PE 41:4

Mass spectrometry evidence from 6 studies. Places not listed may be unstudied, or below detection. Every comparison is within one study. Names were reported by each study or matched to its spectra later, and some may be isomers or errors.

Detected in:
Huh7 cells (Homo sapiens) | 1 study
prostate (Homo sapiens) | 1 study
frontal cortex (Homo sapiens) | 1 study
liver (Mus musculus) | 1 study
kidney (Mus musculus) | 1 study
distal colon (Rattus norvegicus) | 1 study

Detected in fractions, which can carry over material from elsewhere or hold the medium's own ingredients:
frontal cortex, extracellular vesicles (Homo sapiens) | 1 study